CTHT_0051270 (Initiation factor 2 beta-like protein), Chaetomium thermophilum [G0SDC3]

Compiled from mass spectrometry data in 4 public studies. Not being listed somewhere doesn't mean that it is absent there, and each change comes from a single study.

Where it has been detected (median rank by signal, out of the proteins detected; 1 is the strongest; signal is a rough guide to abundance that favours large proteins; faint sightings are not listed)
• cultured cells	#410 of 5000 (1 study)
• mycelium	#770 of 3700 (1 study)

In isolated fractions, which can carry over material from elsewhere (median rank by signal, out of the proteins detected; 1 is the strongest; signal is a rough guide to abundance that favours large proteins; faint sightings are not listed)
• cultured cells, high-molecular-weight SEC fractions	#250 of 3000 (1 study)

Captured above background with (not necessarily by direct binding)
• anti-FLAG pull-downs from Chaetomium thermophilum membranes | SND3-TwinStrep/CCDC47-FLAG pull-down vs wild-type control pull-down | 3.2× (n=4)
• ribosome-pellet fraction of anti-FLAG pull-downs from Chaetomium thermophilum membranes | SND3-TwinStrep/CCDC47-FLAG pull-down vs wild-type control pull-down, both in the ribosome-pellet fraction | 3.2× (n=4)